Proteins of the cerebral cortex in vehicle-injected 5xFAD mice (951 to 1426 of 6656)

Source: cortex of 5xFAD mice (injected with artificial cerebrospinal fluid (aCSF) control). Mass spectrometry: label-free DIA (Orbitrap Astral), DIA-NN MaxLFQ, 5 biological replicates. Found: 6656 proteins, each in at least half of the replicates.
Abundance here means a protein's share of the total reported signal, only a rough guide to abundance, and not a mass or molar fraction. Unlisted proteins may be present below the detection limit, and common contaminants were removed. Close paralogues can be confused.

Serpina1b [P22599] — 0.016%
Fdps [Q920E5] — 0.016%
Map1lc3a [Q91VR7] — 0.016%
Map1b [P14873] — 0.016%
Elob [P62869] — 0.016%
Gm2a [Q60648] — 0.016%
Mpi [Q924M7] — 0.016%
Pmpcb [Q9CXT8] — 0.016%
Pfas [Q5SUR0] — 0.016%
Septin6 [Q9R1T4] — 0.016%
Pitpnc1 [Q8K4R4] — 0.016%
Arf4 [P61750] — 0.016%
Uso1 [Q9Z1Z0] — 0.016%
Lypla1 [P97823] — 0.016%
Naca [P70670] — 0.016%
Hmgcs1 [Q8JZK9] — 0.016%
Tmem35a [Q9D328] — 0.016%
Tuba8 [Q9JJZ2] — 0.016%
Pdhx [Q8BKZ9] — 0.016%
Gng3 [P63216] — 0.016%
Sarnp [Q9D1J3] — 0.016%
Adam22 [Q9R1V6] — 0.016%
Hagh [Q99KB8] — 0.016%
Bsn [O88737] — 0.016%
Timm10 [P62073] — 0.016%
Serpinb1a [Q9D154] — 0.016%
Nova2 [A0A1W2P872] — 0.016%
Rdx [P26043] — 0.016%
Suclg1 [Q9WUM5] — 0.016%
Dctn3 [Q9Z0Y1] — 0.016%
Cacybp [Q9CXW3] — 0.016%
Isoc1 [Q91V64] — 0.016%
Rab23 [P35288] — 0.016%
Prxl2b [Q9DB60] — 0.016%
Sms [P97355] — 0.016%
Asl [Q91YI0] — 0.016%
Tmx2 [Q9D710] — 0.016%
Vps4b [P46467] — 0.016%
Psmd7 [P26516] — 0.016%
Lcmt1 [A0A0U1RNF2] — 0.016%
Ggt7 [Q99JP7] — 0.016%
Map1s [Q8C052] — 0.016%
Tufm [Q8BFR5] — 0.016%
Xpo7 [Q9EPK7] — 0.016%
Cops6 [O88545] — 0.016%
Tcp1 [P11983] — 0.015%
Uap1l1 [Q3TW96] — 0.015%
Ptpn23 [Q6PB44] — 0.015%
Gja1 [P23242] — 0.015%
Pmm1 [O35621] — 0.015%
Prkar2a [P12367] — 0.015%
Bpnt1 [Q9Z0S1] — 0.015%
Timm22 [Q9CQ85] — 0.015%
Ttc1 [Q91Z38] — 0.015%
Slc44a1 [Q6X893] — 0.015%
Scn2a [B1AWN6] — 0.015%
Ckap5 [A2AGT5] — 0.015%
Ncs1 [Q8BNY6] — 0.015%
Rab9a [Q9R0M6] — 0.015%
Aldh1a1 [P24549] — 0.015%
Pgrmc2 [Q80UU9] — 0.015%
Ppp1ca [P62137] — 0.015%
Psmd12 [Q9D8W5] — 0.015%
Vwa5a [Q99KC8] — 0.015%
Psmc5 [P62196] — 0.015%
Ap2m1 [P84091] — 0.015%
Arpc2 [Q9CVB6] — 0.015%
Agap3 [Q8VHH5] — 0.015%
Gnai2 [P08752] — 0.015%
Bcap31 [Q61335] — 0.015%
Ppp5c [Q60676] — 0.015%
Cyfip2 [Q5SQX6] — 0.015%
Cspg5 [Q71M36] — 0.015%
Scamp3 [O35609] — 0.015%
Pfdn2 [O70591] — 0.015%
Mecr [Q9DCS3] — 0.015%
Idi1 [P58044] — 0.015%
Capns1 [O88456] — 0.015%
Ndufaf2 [Q59J78] — 0.015%
Fahd1 [Q8R0F8] — 0.015%
Copz1 [P61924] — 0.015%
Bles03 [Q8VD62] — 0.015%
Myg1 [Q9JK81] — 0.015%
Aamdc [Q8R0P4] — 0.015%
Trnt1 [Q8K1J6] — 0.015%
Snx2 [Q9CWK8] — 0.014%
Appl1 [Q8K3H0] — 0.014%
Impact [O55091] — 0.014%
Timm44 [O35857] — 0.014%
Cntn1 [P12960] — 0.014%
Ptk2b [Q9QVP9] — 0.014%
Polr2m [A0A3B2WBC6] — 0.014%
Abhd14b [Q8VCR7] — 0.014%
Nlgn2 [Q69ZK9] — 0.014%
Cct3 [P80318] — 0.014%
Anxa2 [P07356] — 0.014%
Acat2 [Q8CAY6] — 0.014%
Pkia [P63248] — 0.014%
Faah [O08914] — 0.014%
Plxna1 [P70206] — 0.014%
Mpdu1 [Q9R0Q9] — 0.014%
Rab3d [P35276] — 0.014%
Vps29 [Q9QZ88] — 0.014%
Hcfc1 [Q61191] — 0.014%
Fsd1 [Q7TPM6] — 0.014%
Scarb2 [O35114] — 0.014%
Ola1 [Q9CZ30] — 0.014%
Acta1 [P68134] — 0.014%
Crkl [P47941] — 0.014%
Uba3 [Q8C878] — 0.014%
Exoc4 [O35382] — 0.014%
Grm2 [Q14BI2] — 0.014%
Gsk3b [Q9WV60] — 0.014%
Reep2 [Q8VCD6] — 0.014%
Suclg2 [Q9Z2I8] — 0.014%
Dpp3 [Q99KK7] — 0.014%
Ptpra [P18052] — 0.014%
Chl1 [P70232] — 0.014%
Uqcrh [P99028] — 0.014%
Myl6 [Q60605] — 0.014%
Thumpd1 [Q99J36] — 0.014%
Echdc1 [Q9D9V3] — 0.014%
Caskin1 [Q6P9K8] — 0.014%
Bzw1 [Q9CQC6] — 0.014%
Ykt6 [Q9CQW1] — 0.013%
Arpc5l [Q9D898] — 0.013%
Adprs [Q8CG72] — 0.013%
Scamp1 [Q8K021] — 0.013%
Cltb [Q6IRU5] — 0.013%
Map2k4 [P47809] — 0.013%
Kifbp [Q6ZPU9] — 0.013%
Agk [Q9ESW4] — 0.013%
Sdhc [Q9CZB0] — 0.013%
Mfn2 [Q80U63] — 0.013%
Pcnx1 [Q9QYC1] — 0.013%, detected in 4 of 5
Plbd2 [Q3TCN2] — 0.013%
Sacm1l [Q9EP69] — 0.013%
Pkig [O70139] — 0.013%
Ahnak [E9Q616] — 0.013%
Pcsk1n [Q9QXV0] — 0.013%
Ppp1r1b [Q60829] — 0.013%
Shroom2 [A2ALU4] — 0.013%
Abracl [Q4KML4] — 0.013%
Pak3 [Q61036] — 0.013%
Pgam2 [O70250] — 0.013%
Bag5 [Q8CI32] — 0.013%
Itpa [Q9D892] — 0.013%
Trp53i11 [Q4QQM4] — 0.013%
Nucb1 [Q02819] — 0.013%
Hexa [P29416] — 0.013%
Gm56451 [A0A338P6I9] — 0.013%
Psmc4 [P54775] — 0.013%
Nudt10/Nudt11 [P0C027] — 0.013%
Slc22a17 [Q9D9E0] — 0.013%
Slc27a1 [Q60714] — 0.013%
Pck2 [Q8BH04] — 0.013%
G6pdx [Q00612] — 0.013%
Gfus [P23591] — 0.013%
Bola2 [Q8BGS2] — 0.013%
Aldh7a1 [Q9DBF1] — 0.013%
Lrpprc [Q6PB66] — 0.013%
Npl [Q9DCJ9] — 0.013%
Slc27a4 [Q91VE0] — 0.013%
Maob [Q8BW75] — 0.013%
Stk39 [Q9Z1W9] — 0.013%
Rbp1 [Q00915] — 0.013%
Slc44a2 [Q8BY89] — 0.013%
Cdc42 [P60766] — 0.013%
Opa1 [P58281] — 0.013%
Slc25a51 [Q5HZI9] — 0.013%
Rufy3 [Q9D394] — 0.013%
Apoa1 [Q00623] — 0.013%
Cmtm4 [Q8CJ61] — 0.013%
Eif5 [P59325] — 0.013%
Hnmt [Q91VF2] — 0.013%
Vcl [Q64727] — 0.013%
Sort1 [Q6PHU5] — 0.013%
Iscu [Q9D7P6] — 0.013%
Cops7a [Q9CZ04] — 0.013%
Paox [Q8C0L6] — 0.013%
Hcn2 [O88703] — 0.012%
Ergic1 [Q9DC16] — 0.012%
Camkk2 [Q8C078] — 0.012%
Pfkl [P12382] — 0.012%
Nipsnap3b [Q9CQE1] — 0.012%
Prrt1 [O35449] — 0.012%
Rab3b [Q9CZT8] — 0.012%
Rabggtb [P53612] — 0.012%
Nampt [Q99KQ4] — 0.012%
Mdp1 [Q9D967] — 0.012%
Lxn [P70202] — 0.012%
Ncstn [P57716] — 0.012%
Psme2 [P97372] — 0.012%
Ndufs5 [Q99LY9] — 0.012%
Jpt1 [P97825] — 0.012%
Afg3l2 [Q8JZQ2] — 0.012%
Ndufb6 [Q3UIU2] — 0.012%
Plxna4 [Q80UG2] — 0.012%
Ado [Q6PDY2] — 0.012%
Serinc1 [Q9QZI8] — 0.012%
Cnpy2 [Q9QXT0] — 0.012%
Lrp1b [Q9JI18] — 0.012%
Tmx3 [Q8BXZ1] — 0.012%
Coq7 [P97478] — 0.012%
Clasp2 [Q8BRT1] — 0.012%
Psmc1 [P62192] — 0.012%
Cnr1 [P47746] — 0.012%
Paip1 [Q8VE62] — 0.012%
Tfrc [Q62351] — 0.012%
Cox7a2l [Q61387] — 0.012%
Tln2 [Q71LX4] — 0.012%
Desi1 [Q9CQT7] — 0.012%
Synpr [Q8BGN8] — 0.012%
Eef1b [O70251] — 0.012%
Erp44 [Q9D1Q6] — 0.012%
Gsk3a [Q2NL51] — 0.012%
Psmb2 [Q9R1P3] — 0.012%
Prep [Q9QUR6] — 0.012%
Chmp2a [Q9DB34] — 0.012%
Atp6v1g1 [Q9CR51] — 0.012%
Dnajc8 [Q6NZB0] — 0.012%
Pdlim1 [O70400] — 0.012%
Cct7 [P80313] — 0.012%
Stk24 [Q99KH8] — 0.012%
Gclm [O09172] — 0.012%
Cryl1 [Q99KP3] — 0.012%
Acp6 [Q8BP40] — 0.012%
Rbbp9 [O88851] — 0.012%
Chst2 [Q80WV3] — 0.012%
Tnpo2 [Q99LG2] — 0.012%
Clic1 [Q9Z1Q5] — 0.012%
Psmd5 [Q8BJY1] — 0.012%
Ube2o [Q6ZPJ3] — 0.012%
Aldh9a1 [Q9JLJ2] — 0.012%
Cisd2 [Q9CQB5] — 0.012%
Samm50 [Q8BGH2] — 0.012%
Sec23ip [Q6NZC7] — 0.012%
Ndufa8 [Q9DCJ5] — 0.012%
Ubfd1 [Q78JW9] — 0.012%
Camk4 [P08414] — 0.012%
Ppp1cb [P62141] — 0.012%
Efnb3 [O35393] — 0.012%
Arfip2 [Q8K221] — 0.012%
Rabif [Q91X96] — 0.012%
Rnmt [Q9D0L8] — 0.012%
Rdh11 [Q9QYF1] — 0.012%
Cldn11 [Q60771] — 0.012%
C1qc [Q02105] — 0.011%
Abr [Q5SSL4] — 0.011%
Eif4e [P63073] — 0.011%
Wfs1 [P56695] — 0.011%
Exoc6b [A6H5Z3] — 0.011%
Aprt [P08030] — 0.011%
Slc24a2 [Q8BUN9] — 0.011%
Uchl3 [Q9JKB1] — 0.011%
Slc38a3 [Q9DCP2] — 0.011%
Ppp1cc [P63087] — 0.011%
Nagk [Q9QZ08] — 0.011%
Mt-Cyb [P00158] — 0.011%
Diras1 [Q91Z61] — 0.011%
Dlat [Q8BMF4] — 0.011%
Cyb5r1 [Q9DB73] — 0.011%
Pccb [Q99MN9] — 0.011%
Mpp2 [Q9WV34] — 0.011%
Gk [Q64516] — 0.011%
Atad1 [Q9D5T0] — 0.011%
Ndufaf3 [Q9JKL4] — 0.011%
Nln [Q91YP2] — 0.011%
Psmb4 [P99026] — 0.011%
Alad [P10518] — 0.011%
Nit2 [Q9JHW2] — 0.011%
Gss [P51855] — 0.011%
Chp1 [P61022] — 0.011%
Hacd3 [Q8K2C9] — 0.011%
Cdk5 [P49615] — 0.011%
Prodh [Q9WU79] — 0.011%
Nfu1 [Q9QZ23] — 0.011%
Arhgap32 [Q811P8] — 0.011%
Gap43 [P06837] — 0.011%
Xpnpep1 [Q6P1B1] — 0.011%
Epn2 [Q8CHU3] — 0.011%
Lgi1 [Q9JIA1] — 0.011%
Ephx2 [P34914] — 0.011%
Sh3bgrl2 [Q8BG73] — 0.011%
Rin1 [Q921Q7] — 0.011%
Serpine2 [Q07235] — 0.011%
Tm9sf2 [P58021] — 0.011%
Stmn2 [P55821] — 0.011%
Denr [Q9CQJ6] — 0.011%
Fbxo6 [Q9QZN4] — 0.011%
Rogdi [Q3TDK6] — 0.011%
Cyth2 [P63034] — 0.011%
Grm5 [Q3UVX5] — 0.011%
Cfap36 [Q8C6E0] — 0.011%
Nudt4 [Q8R2U6] — 0.011%
Gga1 [Q8R0H9] — 0.011%
Stk32c [Q8QZV4] — 0.011%
Isca2 [Q9DCB8] — 0.011%
Mpp1 [P70290] — 0.011%
Mcrip1 [Q3UGS4] — 0.011%
Mpc2 [Q9D023] — 0.011%
Cct2 [P80314] — 0.011%
Acsf2 [Q8VCW8] — 0.011%
Gpr37 [Q9QY42] — 0.011%
Atp6v1d [P57746] — 0.011%
Isyna1 [Q9JHU9] — 0.011%
Aldh3a2 [P47740] — 0.011%
Epb41l1 [Q9Z2H5] — 0.011%
Cdv3 [Q4VAA2] — 0.011%
Nmt1 [O70310] — 0.01%
Auh [Q9JLZ3] — 0.01%
Cul2 [Q9D4H8] — 0.01%
Slc7a8 [Q9QXW9] — 0.01%
Vps35 [Q9EQH3] — 0.01%
Gpt [Q8QZR5] — 0.01%
Atxn10 [P28658] — 0.01%
Rgs10 [Q9CQE5] — 0.01%
Slc25a1 [Q8JZU2] — 0.01%
Dcun1d1 [Q9QZ73] — 0.01%
Lrrc59 [Q922Q8] — 0.01%
Igf2r [Q07113] — 0.01%
Acadl [P51174] — 0.01%
Tprg1l [Q9DBS2] — 0.01%
Stam [P70297] — 0.01%
Coa7 [Q921H9] — 0.01%
Eif4g3 [Q80XI3] — 0.01%
Sptbn2 [Q68FG2] — 0.01%
Ttr [P07309] — 0.01%
Gad2 [P48320] — 0.01%
Stxbp6 [Q8R3T5] — 0.01%
Fgf1 [P61148] — 0.01%
Pfdn6 [Q03958] — 0.01%
Lnpep [Q8C129] — 0.01%
Bri3bp [Q8BXV2] — 0.01%
Rhot1 [Q8BG51] — 0.01%
Cul5 [Q9D5V5] — 0.01%
Naa15 [Q80UM3] — 0.01%
Fam177a1 [Q8BR63] — 0.01%
Celf4 [Q7TSY6] — 0.01%
Phyhip [Q8K0S0] — 0.01%
Mlec [Q6ZQI3] — 0.01%
Tapt1 [Q4VBD2] — 0.01%
Nsdhl [Q9R1J0] — 0.01%
Tsnax [Q9QZE7] — 0.01%
Plppr4 [Q7TME0] — 0.01%
Twf2 [Q9Z0P5] — 0.01%
Tpm3 [P21107] — 0.01%
Agfg1 [Q8K2K6] — 0.01%
Lactb [Q9EP89] — 0.01%
Lamp1 [P11438] — 0.01%
Tsr2 [Q8C8T8] — 0.01%
Hepacam [Q640R3] — 0.01%
Kcna1 [P16388] — 0.01%
Kpna3 [O35344] — 0.01%
Shmt2 [Q9CZN7] — 0.01%
Dhdh [Q9DBB8] — 0.01%
Hsd17b4 [P51660] — 0.01%
Tmpo [Q61029] — 0.0099%
Nup155 [Q99P88] — 0.0099%
Ndufb7 [Q9CR61] — 0.0099%
Ndufb11 [O09111] — 0.0099%
Arl2 [Q9D0J4] — 0.0099%
Gnpda1 [O88958] — 0.0099%
Pip4k2c [Q91XU3] — 0.0099%
Ddah2 [Q99LD8] — 0.0098%
Grm3 [Q9QYS2] — 0.0098%
Set [Q9EQU5] — 0.0098%
Nup93 [Q8BJ71] — 0.0098%
Ndufa11 [Q9D8B4] — 0.0098%
Aifm1 [Q9Z0X1] — 0.0098%
Akr7a2 [Q8CG76] — 0.0098%
Asns [Q61024] — 0.0098%
Lancl2 [Q9JJK2] — 0.0098%
Ddb1 [Q3U1J4] — 0.0097%
Abhd6 [Q8R2Y0] — 0.0097%
Snx5 [Q9D8U8] — 0.0097%
Gnb2 [P62880] — 0.0097%
Ehd4 [Q9EQP2] — 0.0096%
Ntrk2 [P15209] — 0.0096%
Ifit3 [Q64345] — 0.0096%
Gatd1 [Q8BFQ8] — 0.0096%
Ndufb10 [Q9DCS9] — 0.0096%
Dag1 [Q62165] — 0.0096%
Wasf1 [Q8R5H6] — 0.0096%
Fus [P56959] — 0.0096%
Gpx4 [O70325] — 0.0096%
Uba2 [Q9Z1F9] — 0.0096%
Thyn1 [Q91YJ3] — 0.0096%
Acyp2 [P56375] — 0.0096%
Huwe1 [Q7TMY8] — 0.0096%
Copb2 [O55029] — 0.0096%
Ube3a [O08759] — 0.0096%
Svip [Q3UZP4] — 0.0096%
Dtymk [P97930] — 0.0096%
Gad1 [P48318] — 0.0095%
Chchd3 [Q9CRB9] — 0.0095%
Rab3gap1 [Q80UJ7] — 0.0094%
Bola1 [Q9D8S9] — 0.0094%
Strap [Q9Z1Z2] — 0.0094%
Hsd17b11 [Q9EQ06] — 0.0094%
Lyz2 [P08905] — 0.0094%
Nipsnap2 [O55126] — 0.0094%
C2cd2l [Q80X80] — 0.0094%
Fkbp8 [O35465] — 0.0093%
Aco1 [P28271] — 0.0093%
Sparcl1 [P70663] — 0.0093%
Vcan [Q62059] — 0.0093%
Sec14l2 [Q99J08] — 0.0093%
Prr36 [E9PV26] — 0.0093%
Acp2 [P24638] — 0.0093%
Cntnap1 [O54991] — 0.0093%
Cadps2 [Q8BYR5] — 0.0093%
Cygb [Q9CX80] — 0.0093%
Akap12 [Q9WTQ5] — 0.0092%
Fgf12 [P61329] — 0.0092%
Eif1 [P48024] — 0.0092%
Pcyox1 [Q9CQF9] — 0.0092%
Gatd3 [Q9D172] — 0.0092%
Gria1 [P23818] — 0.0092%
Dst [Q91ZU6] — 0.0092%
Rdh14 [Q9ERI6] — 0.0092%
Slc4a10 [Q5DTL9] — 0.0092%
Snx30 [Q8CE50] — 0.0092%
H2-D1 [P01899] — 0.0092%
Rars1 [Q9D0I9] — 0.0091%
Tmod2 [Q9JKK7] — 0.0091%
Anxa6 [P14824] — 0.0091%
Eef1d [P57776] — 0.0091%
Rab33b [O35963] — 0.0091%
Usp9x [P70398] — 0.009%
Hsd11b1 [P50172] — 0.009%
Relch [Q148V7] — 0.009%
Dclk1 [Q9JLM8] — 0.009%
Cplx3 [Q8R1B5] — 0.009%
Ei24 [Q61070] — 0.009%
Eipr1 [Q8K0G5] — 0.009%
Nrip2 [Q9JHR9] — 0.009%
Ssr1 [Q9CY50] — 0.009%
Ewsr1 [Q61545] — 0.0089%
Mag [P20917] — 0.0089%
Cars1 [Q9ER72] — 0.0089%
Nmral1 [Q8K2T1] — 0.0089%
Aldh3b1 [Q80VQ0] — 0.0089%
Fkbp4 [P30416] — 0.0089%
Lysmd2 [Q9D7V2] — 0.0089%
Ruvbl1 [P60122] — 0.0089%
Adgrl1 [Q80TR1] — 0.0089%
Sae1 [Q9R1T2] — 0.0089%
Mob1b/Mob1a [Q8BPB0] — 0.0089%
Pex19 [Q8VCI5] — 0.0089%
Commd10 [Q8JZY2] — 0.0089%
Dpp7 [Q9ET22] — 0.0088%
Smpd1 [Q04519] — 0.0088%
Anxa11 [P97384] — 0.0088%
Ggct [Q9D7X8] — 0.0088%
Exoc8 [Q6PGF7] — 0.0088%
Tagln [P37804] — 0.0088%
Anp32a [O35381] — 0.0087%
Gtf3c4 [Q8BMQ2] — 0.0087%, detected in 4 of 5
Ist1 [Q9CX00] — 0.0087%
Mesd [Q9ERE7] — 0.0087%
Cul4b [A2A432] — 0.0087%
Nrdc [Q8BHG1] — 0.0087%
Arl1 [P61211] — 0.0087%
Atxn2l [Q7TQH0] — 0.0086%
Plxnb1 [Q8CJH3] — 0.0086%
Dnm2 [P39054] — 0.0086%
Cdk14 [O35495] — 0.0086%
Eif4g2 [Q62448] — 0.0086%
S1pr1 [O08530] — 0.0086%
Pcyt2 [Q922E4] — 0.0086%
Numb [Q9QZS3] — 0.0086%
Prrt3 [Q6PE13] — 0.0086%
Mtfp1 [Q9CRB8] — 0.0086%
Gnpda2 [Q9CRC9] — 0.0086%
Pla2g15 [Q8VEB4] — 0.0086%